**Danio rerio dag1 Dystroglycan 1 [F1QMH7]**

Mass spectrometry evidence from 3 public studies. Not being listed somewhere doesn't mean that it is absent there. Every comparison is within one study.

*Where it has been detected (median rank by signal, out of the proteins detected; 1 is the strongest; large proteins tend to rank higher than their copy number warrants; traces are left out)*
• larval trunk | no. 720 of 5700 (1 study)
• ventricle | no. 1400 of 5000 (1 study)
• atrium | no. 1500 of 5300 (1 study)

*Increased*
• day 28 (late stationary phase) vs day 4 (early exponential phase), in zebrafish PAC2 embryonic cell line cultured cells: 1.8-fold (n=3)
• day 18 (early stationary phase) vs day 7 (mid-exponential phase), in zebrafish PAC2 embryonic cell line cultured cells: 1.5-fold (n=3)